Dmel\CG13671 (GH24192p) in Drosophila melanogaster

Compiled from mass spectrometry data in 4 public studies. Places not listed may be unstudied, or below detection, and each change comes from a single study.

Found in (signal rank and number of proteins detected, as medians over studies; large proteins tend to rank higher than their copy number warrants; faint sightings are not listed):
S2R+ cells — #2000 of 4200 (1 study)
prepupa — #4700 of 6900 (1 study)

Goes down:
dissected guts of adult male Drosophila melanogaster | P. entomophila infection (6 h) vs uninfected | 1.7× (n=5)
dissected guts of adult male Drosophila melanogaster | P. entomophila infection (16 h) vs uninfected | 2.6× (n=5)
dissected guts of adult female Drosophila melanogaster | P. entomophila infection (16 h) vs uninfected | 2.2× (n=5)

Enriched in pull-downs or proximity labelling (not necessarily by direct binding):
NeutrAvidin pull-downs of biotinylated proteins from fat body of Drosophila melanogaster larvae 6 h after wing imaginal disc ablation | Golgi Mgat2-TurboID vs cytosolic V5-TurboID labeling | quantified only in Golgi Mgat2-TurboID (n=3)
NeutrAvidin pull-downs of biotinylated proteins from fat body of Drosophila melanogaster larvae 6 h after wing imaginal disc ablation | ER BirA*G3-ER vs cytosolic V5-TurboID labeling | quantified only in ER BirA*G3 (n=3)